# Multimerin 2 (Mmrn2), Rattus norvegicus [D4ABX6]

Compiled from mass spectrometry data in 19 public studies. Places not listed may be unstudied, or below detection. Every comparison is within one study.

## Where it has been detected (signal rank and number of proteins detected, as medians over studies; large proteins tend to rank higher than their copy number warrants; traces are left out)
- cerebrospinal fluid — #320 of 480 (1 study)
- heart — #1600 of 4600 (5 studies, 490 to 2300)
- left ventricle — #1800 of 5400 (1 study)
- left atrium — #2000 of 5600 (1 study)
- right atrium — #2100 of 5700 (1 study)
- right ventricle — #2100 of 5300 (1 study)
- lung — #2500 of 7600 (2 studies, 2100 to 3000)
- glomerulus — #2300 of 6200 (1 study)
- heart left ventricle — #1800 of 3400 (3 studies, 1700 to 2000)
- kidney — #2800 of 7300 (3 studies, 2500 to 3600)
- neurointermediate lobe of pituitary — #3300 of 7400 (2 studies, 2800 to 3800)
- primitive heart tube — #3300 of 7100 (1 study)
- spinal cord — #4900 of 7100 (1 study)

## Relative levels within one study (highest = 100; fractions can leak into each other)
- lung 100, kidney 66, skeletal muscle 58, testis 11

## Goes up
- hippocampus of 8.5-month-old male rats | NHE6 knockout vs wild type | 1.4-fold (n=7)

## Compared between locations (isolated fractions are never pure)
- Rattus norvegicus | tubules vs glomeruli, after ex vivo perifusion | 220-fold lower (n=3)